== cheB, Protein-glutamate methylesterase/protein-glutamine glutaminase in Burkholderia cenocepacia ==

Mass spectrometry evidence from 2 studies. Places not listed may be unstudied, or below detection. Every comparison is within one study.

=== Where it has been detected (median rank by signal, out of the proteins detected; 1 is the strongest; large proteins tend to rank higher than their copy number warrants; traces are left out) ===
• cultured cells: #670 of 3200 (2 studies, 300 to 1000)

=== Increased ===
• Burkholderia cenocepacia K56-2 whole cells grown in LB | pglL complemented vs pglL deletion | 2× (n=5)

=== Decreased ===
• Burkholderia cenocepacia K56-2 whole cells grown in LB | pglL deletion vs wild type | 2.7× (n=5)
• Burkholderia cenocepacia K56-2 whole cells grown in LB | OGC deletion vs wild type | 4.1× (n=5)
• Burkholderia cenocepacia K56-2 whole cells grown in LB | pglL and OGC double deletion vs wild type | 3.6× (n=5)
• Burkholderia cenocepacia K56-2 cells | pglL deletion vs wild type | 1.7× (n=4)
• Burkholderia cenocepacia K56-2 cells | fliF deletion vs wild type | 2.1× (n=4)